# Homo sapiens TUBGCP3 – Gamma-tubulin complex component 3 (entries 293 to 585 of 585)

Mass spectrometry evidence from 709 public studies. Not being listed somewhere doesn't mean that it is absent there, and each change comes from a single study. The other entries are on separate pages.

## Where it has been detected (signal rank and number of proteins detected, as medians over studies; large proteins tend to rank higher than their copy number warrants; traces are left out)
HCT116 cells: no. 3100 of 6700 (19 studies, middle half 2600 to 3400)
IMR-32 cells: no. 2100 of 3200 (1 study)
induced neurons: no. 3300 of 7600 (3 studies, 2700 to 3300)
naive pluripotent stem cells: no. 2500 of 4300 (1 study)
colon organoids: no. 2800 of 5400 (2 studies, 2000 to 3600)
kidney: no. 2800 of 5200 (2 studies, 2200 to 3300)
pericytes (Homo sapiens with Severe acute respiratory syndrome coronavirus 2): no. 3100 of 6500 (1 study)
KM12C cells: no. 3200 of 6800 (1 study)
A549-hACE2 cells: no. 3100 of 6700 (1 study)
synovial fibroblasts: no. 3000 of 6000 (1 study)
prostate cancer cells: no. 3500 of 8400 (2 studies, 3500 to 3600)
bone marrow plasma cells: no. 2700 of 4900 (2 studies, 2600 to 2800)
peripheral blood leukocytes: no. 2500 of 4100 (1 study)
HPAC cells: no. 3000 of 6100 (1 study)
hippocampus: no. 2800 of 5300 (1 study)
kidney organoids: no. 2500 of 4200 (1 study)
articular chondrocytes: no. 3300 of 7200 (1 study)
pancreatic cancer cells: no. 3300 of 7000 (2 studies, 2200 to 4300)
HepG2 cells: no. 3400 of 7700 (13 studies, middle half 2900 to 3600)
differentiated neural progenitor cells: no. 3000 of 5900 (1 study)
neural progenitor cells: no. 3300 of 7300 (3 studies, 2800 to 3700)
temporal cortex: no. 2900 of 5300 (1 study)
exocrine pancreas: no. 3200 of 6700 (1 study)
HPB-ALL cells: no. 2200 of 3200 (1 study)
SK-N-BE(2) cells: no. 3200 of 6600 (2 studies, 2600 to 3800)
activated CD4+ T cells: no. 2300 of 3400 (1 study)
KYSE-270 cells: no. 3600 of 8300 (1 study)
sperm: no. 2800 of 5000 (3 studies, 2700 to 3300)
CaOV3 cells: no. 2800 of 5000 (1 study)
CCRF-CEM cells: no. 2400 of 3600 (1 study)
ERα-CALUX cells: no. 2700 of 4700 (1 study)
MEG-01 cells: no. 3400 of 7300 (2 studies, 3200 to 3600)
AML cells: no. 3000 of 5800 (4 studies, 590 to 3800)
HEK293T cells (Homo sapiens with Severe acute respiratory syndrome coronavirus 2): no. 2900 of 5200 (1 study)
HMC3 cells: no. 3600 of 8100 (2 studies, 2700 to 4400)
WM239A cells: no. 3400 of 7200 (1 study)
HEK293A cells: no. 2600 of 4400 (1 study)
HFFF-TERT fibroblasts (Homo sapiens with Human betaherpesvirus 5): no. 3400 of 7000 (2 studies, 3200 to 3500)
NCI-H660 cells: no. 3900 of 9500 (1 study)
patient-derived glioblastoma cells: no. 2600 of 4100 (1 study)
SKOV3-IP1 cells: no. 3200 of 6300 (1 study)
HUVEC-CS cells: no. 3100 of 5900 (1 study)
MCF7 and T47D cells: no. 3500 of 7400 (1 study)
keratinocytes: no. 2600 of 4200 (3 studies, 2000 to 2900)
fibroblasts (Homo sapiens with human cytomegalovirus): no. 3300 of 6600 (1 study)
BT40 cells: no. 2800 of 4600 (1 study)
tumor: no. 3200 of 6200 (1 study)
naive T cells: no. 3000 of 5400 (1 study)
Calu-3 cells (Homo sapiens with Severe acute respiratory syndrome coronavirus 2): no. 3500 of 7400 (2 studies, 2500 to 4500)
colorectal tumor: no. 3700 of 8000 (2 studies, 2600 to 4700)
Tig120 fibroblasts: no. 2400 of 3500 (1 study)
Merkel cell carcinoma xenograft tumor (Homo sapiens with Mus musculus): no. 4300 of 11000 (1 study)
pancreatic islets: no. 3100 of 5800 (2 studies, 3100 to 3200)
iPSC-derived astrocytes (Homo sapiens with JC polyomavirus): no. 3600 of 7600 (1 study)
pancreatic tumor: no. 3700 of 8200 (2 studies, 3300 to 4200)
CD4+CCR6+ T cells: no. 2900 of 5000 (1 study)
stem cell-derived cerebral organoids: no. 3100 of 5600 (1 study)
T47D cells: no. 3200 of 5900 (3 studies, 1500 to 3900)
kidney tubular epithelial cells: no. 4000 of 9200 (1 study)
HFF-1 cells: no. 3600 of 7200 (2 studies, 3300 to 3800)
diffuse intrinsic pontine glioma cells: no. 2600 of 3800 (1 study)
patient-derived tumoroids: no. 3400 of 6600 (1 study)
memory T cells: no. 3100 of 5500 (1 study)
A431 cells: no. 3800 of 7900 (3 studies, 2700 to 3800)
A549 cells: no. 3500 of 6900 (21 studies, middle half 3000 to 4000)
A549 cells (Homo sapiens with Simian adenovirus Y25 with Severe acute respiratory syndrome coronavirus 2): no. 3400 of 6400 (1 study)
LM3 cells: no. 3100 of 5300 (1 study)
A549-ACE2 cells: no. 3100 of 5300 (2 studies, 2200 to 3900)
GP2d cells: no. 3300 of 6200 (1 study)
midbrain organoids: no. 3400 of 6300 (1 study)
iPSC-derived astrocytes: no. 3500 of 6900 (3 studies, 3200 to 4100)
breast: no. 3600 of 7300 (1 study)
iPSC-derived dopaminergic neurons: no. 4000 of 8800 (1 study)
T-ALL cells: no. 3700 of 7500 (1 study)
WaGa cells (Homo sapiens with Merkel cell polyomavirus): no. 2800 of 4200 (1 study)
brain organoids (Homo sapiens with Oropouche virus): no. 3100 of 5200 (1 study)
A549-ACE2 cells (Homo sapiens with Severe acute respiratory syndrome coronavirus 2): no. 3200 of 5500 (2 studies, 2600 to 3800)
DU145 cells: no. 3400 of 6200 (2 studies, 3000 to 3800)
liver metastasis: no. 3600 of 7000 (1 study)
MNT-1 cells: no. 3300 of 5800 (2 studies, 2400 to 4200)
colon goblet cells: no. 3600 of 6800 (1 study)
293T cells: no. 3800 of 7600 (1 study)
colon mucosa: no. 3000 of 4900 (1 study)
SNU-423 cells: no. 3500 of 6600 (1 study)
EA.hy926 cells: no. 3900 of 7900 (2 studies, 3700 to 4000)
iPSC-derived midbrain progenitor cells: no. 3500 of 6700 (1 study)
brain: no. 3200 of 5500 (2 studies, 3200 to 3300)
cholangiocytes: no. 3800 of 7500 (1 study)
pancreatic stellate cells: no. 2900 of 4200 (1 study)
exocrine pancreas parenchyma: no. 3400 of 5900 (1 study)
293T cells (Homo sapiens with Severe acute respiratory syndrome coronavirus 2): no. 3800 of 7600 (1 study)
blastocyst: no. 3400 of 5800 (1 study)
vertebra: no. 3400 of 5700 (1 study)
synovial membrane: no. 3700 of 7000 (1 study)
entorhinal cortex: no. 3100 of 4800 (1 study)
left ventricle: no. 3600 of 6700 (2 studies, 3300 to 4000)
skin tumor: no. 3600 of 6500 (1 study)
endothelial colony forming cells: no. 4100 of 8300 (1 study)
H1299 cells: no. 3900 of 7500 (2 studies, 3100 to 4600)
EGI-1 cells: no. 3400 of 5800 (1 study)
iPSC-derived cortical neurons: no. 3300 of 5500 (2 studies, 2600 to 4100)
NCI-H1975 cells: no. 4000 of 7900 (1 study)
BT-474 cells: no. 3500 of 6100 (3 studies, 1700 to 3700)
colon: no. 3000 of 4400 (3 studies, 2500 to 4500)
SCaBER cells: no. 3300 of 5400 (1 study)
CA1 region of hippocampus: no. 3300 of 5300 (1 study)
fibroblasts: no. 3900 of 7300 (3 studies, 2000 to 4100)
iPSC-derived cardiomyocytes: no. 4200 of 8800 (2 studies, 3500 to 5000)
skin fibroblasts: no. 3000 of 4500 (3 studies, 2600 to 4100)
Huh7 cells (Homo sapiens with SARS coronavirus): no. 3600 of 6500 (1 study)
N/TERT keratinocytes: no. 3100 of 4700 (1 study)
PC-3 cells: no. 3800 of 6900 (5 studies, 2300 to 4400)
bone marrow mesenchymal stromal cells: no. 3500 of 5800 (1 study)
HepAD38 cells: no. 3000 of 4400 (1 study)
MIA PaCa-2 cells: no. 3800 of 6900 (4 studies, 3100 to 4400)
K562 cells: no. 3900 of 7200 (14 studies, middle half 3400 to 4500)
Hs 578T cells: no. 3400 of 5600 (2 studies, 3100 to 3800)
perirhinal cortex: no. 3200 of 4900 (1 study)
HUVEC: no. 4200 of 8500 (3 studies, 3400 to 4500)
coronary artery endothelial cells: no. 3200 of 4800 (1 study)
143B cells: no. 3100 of 4500 (1 study)
retinal pigment epithelium: no. 3900 of 7100 (1 study)
low-grade serous ovarian carcinoma cell lines: no. 3400 of 5500 (1 study)
iPSC-derived endothelial cells: no. 3800 of 6700 (1 study)
trophoblast stem cells: no. 3400 of 5200 (2 studies, 2800 to 4000)
dermal fibroblasts: no. 3600 of 5900 (5 studies, 3200 to 4100)
H441 cells: no. 4100 of 7700 (2 studies, 4000 to 4200)
HFF-1 cells (Homo sapiens with Human betaherpesvirus 5): no. 3300 of 5100 (1 study)
bronchial epithelial cells: no. 3500 of 5500 (1 study)
HBEC3-KT cells: no. 3200 of 4600 (1 study)
BT-20 cells: no. 4200 of 8100 (1 study)
proximal tubular epithelial cells: no. 3800 of 6400 (1 study)
BLM cells: no. 4200 of 7700 (1 study)
iPSC-derived macrophages: no. 4000 of 7200 (2 studies, 2900 to 5200)
pleura: no. 3500 of 5500 (1 study)
liver: no. 4000 of 6900 (2 studies, 3900 to 4100)
pancreatic neuroendocrine neoplasm: no. 4000 of 7000 (1 study)
OPM-2 cells: no. 4300 of 8100 (1 study)
dentate gyrus: no. 3400 of 4900 (1 study)
LNCaP AI cells: no. 4000 of 6700 (1 study)
VL-17A cells: no. 3800 of 6100 (1 study)
LGG275 astrocytoma cells: no. 3600 of 5300 (1 study)
umbilical vein endothelial cells: no. 3700 of 5900 (3 studies, 3600 to 3900)
brain endothelial cells: no. 4500 of 8500 (1 study)
bronchial epithelial cells (Homo sapiens with Severe acute respiratory syndrome-related coronavirus): no. 3600 of 5400 (1 study)
organotypic epidermis: no. 4000 of 6700 (1 study)
aortic endothelial cells: no. 4600 of 8600 (1 study)
kidney endothelial cells: no. 4600 of 8500 (1 study)
Huh7 cells (Homo sapiens with Severe acute respiratory syndrome coronavirus 2): no. 4300 of 7600 (1 study)
Caco-2 cells (Homo sapiens with Severe acute respiratory syndrome coronavirus 2): no. 3600 of 5200 (3 studies, 3300 to 3700)
liver endothelial cells: no. 4600 of 8400 (1 study)
H4 cells: no. 3600 of 5100 (1 study)
cardiac endothelial cells: no. 4600 of 8400 (1 study)
A549 cells (Homo sapiens with Human adenovirus C serotype 5): no. 3800 of 5600 (1 study)
monocyte-derived macrophages: no. 3800 of 5800 (3 studies, 2500 to 3900)
ovarian tumor: no. 4300 of 7300 (3 studies, 4000 to 5200)
thoracic aorta: no. 4200 of 6800 (1 study)
LP-1 cells: no. 4600 of 8100 (1 study)
lung endothelial cells: no. 4700 of 8500 (1 study)
NCI-H2030 cells: no. 4000 of 6200 (1 study)
pancreas: no. 4100 of 6300 (2 studies, 3900 to 4300)
QBI-293 cells: no. 4300 of 7000 (1 study)
lung tumor: no. 4000 of 5900 (2 studies, 3200 to 4700)
H460 cells: no. 4200 of 6500 (1 study)
myocardium: no. 4000 of 6000 (1 study)
astrocytes: no. 3900 of 5600 (1 study)
transplanted colon organoids: no. 4300 of 6700 (1 study)
skin organoid epidermis: no. 4400 of 7100 (1 study)
colon cancer cells: no. 4100 of 6100 (1 study)
jejunal mucosa: no. 4200 of 6400 (1 study)
blood outgrowth endothelial cells: no. 4800 of 8300 (1 study)
double-positive cells: no. 4000 of 5800 (1 study)
metastatic pancreatic ductal adenocarcinoma tumor: no. 4500 of 7000 (1 study)
intestinal organoid monolayers (Homo sapiens with microbial community): no. 4400 of 6300 (1 study)
SK-MEL-2 cells: no. 4900 of 8000 (1 study)
VCaP cells: no. 4600 of 7100 (1 study)
OV81.2 cells: no. 4700 of 7200 (1 study)
DAOY cells: no. 4600 of 7000 (1 study)
EBC-1 cells: no. 4700 of 7100 (1 study)
valve interstitial cells: no. 5300 of 7600 (1 study)
PANC-1 cells: no. 5600 of 8200 (2 studies, 5300 to 6000)

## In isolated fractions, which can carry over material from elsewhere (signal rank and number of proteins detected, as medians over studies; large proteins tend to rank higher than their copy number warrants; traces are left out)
KE-37 cells, centrosomes: no. 100 of 3000 (1 study)
fibroblasts, organelles (Homo sapiens with Murine respirovirus): no. 820 of 6700 (1 study)
fibroblasts, organelles: no. 850 of 6700 (1 study)
HEK293 cells, polysome fractions 9-10: no. 630 of 2900 (1 study)
MIHA cells, extracellular vesicles: no. 500 of 1800 (1 study)
AMO-1 cells, cell surface: no. 830 of 3300 (1 study)
SHEP21N cells, membranes: no. 900 of 3200 (1 study)
IMR-90 cells, insoluble fraction: no. 1900 of 7300 (1 study)
fibroblasts, nucleus: no. 1900 of 6600 (1 study)
HEK293T cells, microsomes: no. 1900 of 6400 (1 study)

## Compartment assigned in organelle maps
cytosol, including cytoskeleton: HCC827 cells, NCI-H322 cells, U251 cells
nucleus (UniProt gives cytoplasm and cytoskeleton): U2OS cells, THP-1 cells
cytosol: NCI-H1568 cells, NCI-H2009 cells, NCI-H727 cells

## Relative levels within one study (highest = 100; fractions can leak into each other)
liver sinusoidal endothelial cells 100, Kupffer cells 69, hepatic stellate cells 46, hepatocytes 9
SKM-1 cells 100, Mono-Mac-6 cells 97, MM6 cells 92, NB4 cells 88, down to SD-1 cells 44
A375 cells 100, SH-4 cells 57, SK-MEL-1 cells 53, SK-MEL-3 cells 41, down to RPMI-7951 cells 34
TT cells 100, SU.86.86 cells 48, COR-L24 cells 46, KYSE-270 cells 38
SNU-387 cells 100, PH5CH hepatocytes 57, SNU-182 cells 54, HLF cells 44, down to HLE cells 15
LPS141 cells 100, SK-MEL-147 cells 89, NCI-H2030 cells 70, A431 cells 67, down to K562 cells 32
Panc 10.05 cells 100, SW1990 cells 79, AsPC-1 cells 79, HPAC cells 38, down to PANC-1 cells 21
Jurkat cells 100, HEK293 cells 74, GAMG cells 62, LNCaP cells 60, down to K562 cells 19
SNU-387 cells 100, PH5CM-LTb1 cells 66, PH5CH-LTm cells 59, PH5CH cells 56, down to HLE cells 15
NOMO-1 cells 100, MOLM-16 cells 81, K562 cells 46
fractions of HEK293T cells: microsomes 100, whole 61, REEP5-positive ER membrane vesicles 51
fractions of MDA-MB-231 cells: small extracellular vesicles 100, blebbisomes 46, motile vesicles 26, large extracellular vesicles 22

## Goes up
22Rv1 prostate cancer cells vs benign RWPE-1 cells, both in MEM — human 22Rv1 prostate cancer cells vs human RWPE-1 benign prostate epithelial cells — 1.7x (n=3)
50 µM morphine (24 h) vs untreated — primary human brain microvascular endothelial cells grown in culture — 1.8x (n=3)
3D culture vs 2D culture — human C3A hepatocellular carcinoma cells — 2x (n=3)
day 25 vs day 0 of differentiation — human cerebral organoids derived from stem cells — 1.3x (n=4)
day 43 vs day 0 of differentiation — human cerebral organoids derived from stem cells — 1.4x (n=4)
doxycycline-induced EWSR1-FLI1 knockdown vs untreated — human CHLA-10 Ewing sarcoma cells with doxycycline-inducible EWSR1-FLI1 shRNA — 1.6x (n=3)
60 days of differentiation vs undifferentiated stem cells — human neocortex-derived neuroepithelial stem cell cultures — 1.7x (n=3)
90 days of differentiation vs undifferentiated stem cells — human neocortex-derived neuroepithelial stem cell cultures — 1.8x (n=3)
120 days of differentiation vs undifferentiated stem cells — human neocortex-derived neuroepithelial stem cell cultures — 1.6x (n=2)
neoplastic parenchyma vs histologically healthy acinar parenchyma — microdissected parenchymal regions of pancreas from pancreatic ductal adenocarcinoma patients — 1.6x (n=9)
day 2 vs day 0 of neuronal differentiation — H9 human embryonic stem cells differentiating into induced neurons by NGN2 induction — 1.5x (n=2)
day 4 vs day 0 of neuronal differentiation — H9 human embryonic stem cells differentiating into induced neurons by NGN2 induction — 1.5x (n=2)
day 6 vs day 0 of neuronal differentiation — H9 human embryonic stem cells differentiating into induced neurons by NGN2 induction — 1.6x (n=2)
day 8 vs day 0 of neuronal differentiation — H9 human embryonic stem cells differentiating into induced neurons by NGN2 induction — 1.5x (n=2); this study has 2 more such comparisons
day 3 of neuronal differentiation vs undifferentiated iPSCs — human KOLF2.1J iPSCs differentiated into neurons in culture — 1.6x (n=5)
hepatocellular carcinoma tumor vs adjacent non-tumor tissue — liver tissue from patients with hepatocellular carcinoma — 2.5x (n=124)
FGF2 (24 h) vs control — human MCF-7 breast cancer cells — 2.7x (n=3)

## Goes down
DZNep vs vehicle, SARS-CoV-2 infected — primary normal human bronchial epithelial cells (NHBE) grown in culture — 2.3x (n=6)
7 h after BCR stimulation vs before stimulation — primary chronic lymphocytic leukemia B cells from peripheral blood of patients, cultured ex vivo — 3.5x (n=6)
cortical organoids (IDMA medium) vs undifferentiated iPSCs — 10-week cortical organoids differentiated from human induced pluripotent stem cells vs human induced pluripotent stem cells (UCLiOO017-A-1 line) — 2x (n=3)
cortical organoids (BrainPhys medium) vs undifferentiated iPSCs — 10-week cortical organoids differentiated from human induced pluripotent stem cells vs human induced pluripotent stem cells (UCLiOO017-A-1 line) — 3.2x (n=3)
invasive carcinoma vs FOXJ1-negative epithelium — laser-microdissected epithelial cells from human fallopian tube lesions and high-grade serous carcinoma — 1.6x (n=6)
E326K GCase overexpression vs empty vector — human Flp-In T-REx HEK293 cells inducibly expressing V5-FLAG-tagged GCase or empty vector — 1.4x (n=2)
L444P GCase overexpression vs empty vector — human Flp-In T-REx HEK293 cells inducibly expressing V5-FLAG-tagged GCase or empty vector — 1.4x (n=2)
MG132 vs DMSO in complete medium — human HEK293T cells — 1.7x (n=4)
simvastatin (25 µM, 48 h) vs vehicle control — human HepG2 cells — quantified only in control (n=3, technical repeats)
ionizing radiation-induced senescence vs proliferating cells — human hTERT RPE-1 retinal pigment epithelial cells — 2.3x (n=4)
iPSC 201B7 vs parental dermal fibroblasts — human induced pluripotent stem cells 201B7 vs human dermal fibroblasts HDF1388 in culture — 2.2x (n=3)
pro-fibrotic conditions (no bFGF, higher seeding density) vs control (bFGF) — decellularized extracellular matrix deposited by iPSC-derived cardiac fibroblasts — 2.3x (n=3)
day 28 of neuronal differentiation vs undifferentiated iPSCs — human KOLF2.1J iPSCs differentiated into neurons in culture — 1.6x (n=5)
day 7 of differentiation vs day 0 iPSCs — human Ff-I01 iPSCs differentiated into hepatocyte-like cells in 2D culture — 1.7x (n=3)
day 9 of differentiation vs day 0 iPSCs — human Ff-I01 iPSCs differentiated into hepatocyte-like cells in 2D culture — 1.7x (n=3)
day 11 of differentiation vs day 0 iPSCs — human Ff-I01 iPSCs differentiated into hepatocyte-like cells in 2D culture — 1.4x (n=3)
day 13 of differentiation vs day 0 iPSCs — human Ff-I01 iPSCs differentiated into hepatocyte-like cells in 2D culture — 1.8x (n=3); this study has 2 more such comparisons
apical-out suspension culture vs Matrigel culture, both in differentiation medium for 6 days — human jejunal enteroids derived from adult stem cells — 2.2x (n=4)
10 nM R1881 vs ethanol vehicle — human LNCaP cells grown in charcoal-stripped serum medium — 1.7x (n=3)
radioresistant vs parental (radiosensitive) — human MDA-MB-231 triple-negative breast cancer cells — 1.8x (n=3)
IGF1 supplementation vs none, day 7 of differentiation — primary human myotubes differentiated in culture from skeletal muscle myoblasts in serum-free medium — 1.7x (n=4)
day 10 vs day 1 of differentiation, with IGF1 — primary human myotubes differentiated in culture from skeletal muscle myoblasts in serum-free medium — 1.7x (n=4)
differentiated vs undifferentiated, wild type — human SH-SY5Y neuroblastoma cells — 1.5x (n=3)
CDS2 knockout vs control sgRNA — human SK-MEL-2 melanoma cells — 1.6x (n=4)
chronic vs acute stimulation at day 6 — in vitro stimulated primary human T cells — 2x (n=3)
chronic vs acute stimulation at day 8 — in vitro stimulated primary human T cells — 2.2x (n=3)
TBXT-inhibiting DARPin D4 vs control DARPin E3_5, both with non-targeting sgRNA — human UM-Chor1 chordoma cells expressing Cas9 — 1.6x (n=3)
TBXT-inhibiting DARPin D4 vs control DARPin E3_5, both with IGFBP3 knockout — human UM-Chor1 chordoma cells expressing Cas9 — 1.6x (n=3)
aging vs control — human WI-38 fibroblast cells — 2x

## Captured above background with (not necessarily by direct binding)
3xFLAG-AMBRA1 pull-down vs 3xFLAG alone — anti-FLAG pull-downs from human BT-16 atypical teratoid rhabdoid tumor cells — 2.1x (n=5)
biotin labeling vs no biotin, both after bafilomycin A1 pretreatment — streptavidin pull-downs from human cells expressing miniTurbo-OPTN-GFP — 5.6x (n=4)
BirA*-GR pull-down vs BirA* alone, both vehicle-treated — BioID streptavidin pull-downs of BirA*-GR from human Flp-In T-REx 293 cells vs streptavidin pull-downs of BirA* control from human Flp-In T-REx 293 cells — 4.4x (n=2)
FLAG-MAPK1 pull-down vs empty vector pull-down — anti-FLAG pull-downs from human HCT116 colon cancer cells — 8.9x (n=6)
anti-HUWE1 pull-down vs IgG control, in parental cells — immunoprecipitates from human HCT116 cells — 2.8x (n=3)
anti-HUWE1 pull-down vs IgG control, in HUWE1-WT cells — immunoprecipitates from human HCT116 cells — 3.2x (n=3)
HUWE1 pull-down vs IgG control, parental cells — immunoprecipitates from parental human HCT116 cells — quantified only in Parental HUWE1 IP (n=3)
HUWE1 pull-down vs IgG control, HUWE1-WT cells — immunoprecipitates from human HCT116 cells with the wild-type HUWE1 cysteine re-introduced at the endogenous locus — quantified only in WT HUWE1 IP (n=3)
PLPBP co-immunoprecipitation vs control IgG — co-immunoprecipitations from human HEK293 cells — quantified only in PLPBP IP (n=4)
GFP-METTL9 pull-down vs GFP alone — GFP-Trap pull-downs from human HEK-293 T-REx Flp-In cells — 3.1x (n=3)
APEX2-ULK1 vs APEX2 alone, both with non-targeting siRNA — APEX2 proximity-labelling streptavidin pull-downs from human HEK293 Flp-In T-REx cells — 3.8x (n=3)
APEX2-ULK1 vs APEX2 alone, both with FIP200 siRNA — APEX2 proximity-labelling streptavidin pull-downs from human HEK293 Flp-In T-REx cells — 2.8x (n=3)
HA-miniTurboID-DPP9 S730A pull-down vs cells without bait, both with thapsigargin — streptavidin pull-downs of biotinylated proteins from human HEK293 DPP9 knockout Flp-In T-REx cells — quantified only in mTB-DPP9 S730A bait (n=2)
APEX2-SEC13 vs APEX2 alone, in TECPR2 mutant cells — human 293T cells expressing APEX2 alone or APEX2-tagged ER exit site components — quantified only in MUT SEC13 (n=4)
PRICKLE3 miniTurboID vs miniTurboID alone — streptavidin pull-downs of biotinylated proteins from human HEK293 T-REx cells expressing miniTurboID-V5 — 4x (n=5)
FLAG-MAPK1 pull-down vs empty vector pull-down — anti-FLAG pull-downs from human HKE3 colon cancer cells — 3x (n=6)
CP110 pull-down vs no-antibody control — centrosome-bait immunoprecipitates from iPSC-derived human neurons (day 40) — quantified only in CP110 (n=4)
Flag-UBL3 pull-down vs Flag-UBL3 C113/114A mutant pull-down — anti-FLAG pull-downs from human MDA-MB-231 cells — 7.6x (n=3)
NDP52 IP vs control IP, both irradiated — human Group 3 medulloblastoma cells — 2.7x (n=3)
surface biotinylation pull-down vs non-biotinylated control — KMT2A-rearranged B-cell precursor acute lymphoblastic leukemia patient-derived xenograft cells isolated from spleens of NSG mice — 3.1x (n=11)

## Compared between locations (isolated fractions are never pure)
primary adipocytes vs stromal vascular fraction — Homo sapiens — 1.9x lower (n=7)
exomeres vs extracellular vesicle pellet, 2D culture — conditioned medium of human DiFi colorectal cancer cells — quantified only in EV pellet 2D (n=3)
supermeres vs extracellular vesicle pellet, 2D culture — conditioned medium of human DiFi colorectal cancer cells — quantified only in EV pellet 2D (n=3)
foreskin fibroblasts vs H9 embryonic stem cells — Homo sapiens — 1.3x higher (n=3)
microsomes vs cell lysate — human HEK293T cells expressing cleavable epitope-tagged REEP5 — 1.5x higher (n=3)
hepatic stellate cells vs hepatocytes — Homo sapiens — 5.4x higher (n=3)
HepG2 cells vs PH5CH hepatocytes — Homo sapiens — 1.6x lower (n=3)
HT-29 cells vs iPSCs — Homo sapiens — 1.5x higher (n=3)
hiPS cells vs HEK293 cells, both carrying inducible KRAB-dCas9 — Homo sapiens — 3.6x lower (n=3)
liver sinusoidal endothelial cells vs hepatocytes — Homo sapiens — 11x higher (n=3)
MoVes vs small EVs — extracellular vesicles from human MDA-MB-231 breast cancer cells — 3.7x lower (n=3)

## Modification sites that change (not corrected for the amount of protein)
K80 acetylation (Q96CW5): HDAC3 knockout with catalytically inactive HDAC3 vs wild type — human HAP1 cells — 2x lower (n=3)
S515 phosphorylation (Q96CW5): cisplatin for 24 h vs untreated, V5-CT45 cells — human OVCAR5 ovarian cancer cells — 2.5x lower (n=4)
S896 phosphorylation (Q96CW5): 30 min anti-IgM stimulation vs unstimulated, both with DMSO solvent — human BL-2 Burkitt lymphoma cells — 1.9x higher (n=2)
S896 phosphorylation (Q96CW5): Salmonella infection (30 min) vs uninfected — human HCT116 cells — 2x higher (n=3)
S896 phosphorylation (Q96CW5): Salmonella infection for 2 h vs 30 min — human HCT116 cells — 1.9x lower (n=3)
S896 phosphorylation (Q96CW5): vvDD-IL2 vaccinia virus infection vs mock — human PANC-1 pancreatic carcinoma cells — 2.2x lower (n=4)
S896 phosphorylation (Q96CW5): USP7 inhibitor (2 h) vs untreated — human retinal pigment epithelial cells — 1.8x lower (n=3)
S896 phosphorylation (Q96CW5): USP7 inhibitor (4 h) vs untreated — human retinal pigment epithelial cells — 1.9x lower (n=2)
S896 phosphorylation (Q96CW5): okadaic acid vs untreated — human retinal pigment epithelial cells — 4.7x higher (n=3)
S896 phosphorylation (Q96CW5): LB-100 (4 µM, 12 h) vs untreated — human SW-480 colorectal adenocarcinoma cells — 3.5x higher (n=4)